PFS38 (Merozoite surface protein P38), Plasmodium falciparum [Q8I423]

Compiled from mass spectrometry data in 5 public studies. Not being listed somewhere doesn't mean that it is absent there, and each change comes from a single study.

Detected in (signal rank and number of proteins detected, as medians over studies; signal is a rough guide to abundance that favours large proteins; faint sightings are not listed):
* cultured cells  rank 1200 of 3800 (2 studies, 1200 to 1300)
* asexual blood stage (Plasmodium falciparum with Homo sapiens)  rank 1800 of 5900 (1 study)
* stage V gametocytes  rank 1200 of 2300 (1 study)
* gametocytes  rank 1900 of 4300 (1 study)

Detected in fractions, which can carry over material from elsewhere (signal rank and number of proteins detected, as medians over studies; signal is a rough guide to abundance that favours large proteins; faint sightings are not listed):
* gametocytes, 25-35% sucrose fraction  rank 210 of 1600 (1 study)
* gametocytes, 45-60% sucrose fraction  rank 310 of 1700 (1 study)
* gametocytes, 35-45% sucrose fraction  rank 500 of 1700 (1 study)